== TG 14:0_38:6 ==

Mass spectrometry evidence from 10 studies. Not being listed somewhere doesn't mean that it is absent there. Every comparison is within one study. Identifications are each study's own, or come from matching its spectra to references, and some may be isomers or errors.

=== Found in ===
  blood plasma (Homo sapiens); 3 studies
  blood serum (Homo sapiens); 1 study
  umbilical cord blood plasma (Homo sapiens); 1 study
  MCF-7 cells (Homo sapiens); 1 study
  T-47D cells (Homo sapiens); 1 study
  A549 cells (Homo sapiens); 1 study
  liver (Mus musculus); 1 study
  white adipose tissue (Myotis lucifugus); 1 study

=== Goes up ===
  bone marrow-derived macrophages from male C57BL/6J mice | TLR2 ligand (48 h) vs no ligand, both preloaded with acetylated LDL | 1.6x (n=4)
  bone marrow-derived macrophages from male C57BL/6J mice | TLR3 ligand (48 h) vs no ligand, both preloaded with acetylated LDL | 5.5x (n=4)
  bone marrow-derived macrophages from male C57BL/6J mice | TLR4 ligand (48 h) vs no ligand, both preloaded with acetylated LDL | 10x (n=4)
  bone marrow-derived macrophages from male C57BL/6J mice | TLR7 ligand (48 h) vs no ligand, both preloaded with acetylated LDL | 7.1x (n=4)
  bone marrow-derived macrophages from male C57BL/6J mice | TLR9 ligand (48 h) vs no ligand, both preloaded with acetylated LDL | 1.8x (n=4)
  human MCF-7 breast cancer cells | giredestrant (1 nM, 7 days) vs DMSO | 2.4x (n=4)
  human MCF-7 breast cancer cells | giredestrant plus palbociclib (7 days) vs DMSO | 3.6x (n=4)

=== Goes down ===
  liver of adult male mice | chronic 10% CCl4 vs olive oil control | 1.6x (n=6)